CDC42BPB non-specific serine/threonine protein kinase in Sus scrofa

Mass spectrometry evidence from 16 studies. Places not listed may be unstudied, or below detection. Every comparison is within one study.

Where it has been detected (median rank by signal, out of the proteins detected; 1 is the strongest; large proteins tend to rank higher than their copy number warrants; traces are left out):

endometrium: rank 1000 of 5100 (1 study)
caudate nucleus: rank 1500 of 5100 (1 study)
anterior pituitary cells: rank 1800 of 6400 (1 study)
pituitary gland: rank 1800 of 6400 (1 study)
granulosa cells: rank 1500 of 3700 (2 studies, 1200 to 1800)
left atrium: rank 1900 of 5200 (1 study)
right atrium: rank 2000 of 5200 (1 study)
jejunum: rank 1600 of 3500 (1 study)
cecum: rank 1700 of 3500 (1 study)
left ventricle: rank 2000 of 5000 (1 study)
right ventricle: rank 2100 of 5000 (1 study)
cerebral cortex: rank 2000 of 4600 (1 study)
duodenum: rank 1700 of 3500 (1 study)
kidney: rank 2100 of 3300 (1 study)
lung: rank 2900 of 6100 (1 study)
liver: rank 2900 of 5600 (1 study)
lung lower lobe: rank 2200 of 3200 (1 study)
pancreatic ductal organoids: rank 3700 of 8300 (1 study)
pancreas: rank 3500 of 6500 (2 studies, 2900 to 4100)
lung: rank 2900 of 4600 (1 study)